H2afy H2A histone family, member Y, Mus musculus

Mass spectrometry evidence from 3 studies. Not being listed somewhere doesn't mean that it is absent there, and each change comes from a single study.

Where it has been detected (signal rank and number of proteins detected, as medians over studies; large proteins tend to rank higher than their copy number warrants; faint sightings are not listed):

* Hepa 1-6 cells	rank 530 of 4500 (1 study)

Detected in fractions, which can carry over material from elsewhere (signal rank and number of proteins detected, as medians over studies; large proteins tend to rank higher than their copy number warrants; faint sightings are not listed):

* forebrain excitatory neurons, nucleus	rank 200 of 2100 (1 study)

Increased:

* subcellular fractions of mouse Ba/F3 cells expressing FLT3-ITD in the juxtamembrane domain | midostaurin (100 nM, 24 h) vs untreated | 8.2× (n=3)